Title: Bacillus subtilis Uncharacterized protein YebC (yebC)

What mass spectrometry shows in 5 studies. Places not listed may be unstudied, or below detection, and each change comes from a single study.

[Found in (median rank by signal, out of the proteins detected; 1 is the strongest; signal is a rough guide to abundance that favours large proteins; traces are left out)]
  cultured cells — no. 780 of 1700 (4 studies, 510 to 1300)
  pellicle biofilm — no. 1400 of 2500 (1 study)

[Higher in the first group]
  Bacillus subtilis 168 cells grown in LB | ymcA deletion vs (p)ppGpp0 parent, late exponential phase | quantified only in ppGpp0 ΔymcA late exp. (n=4)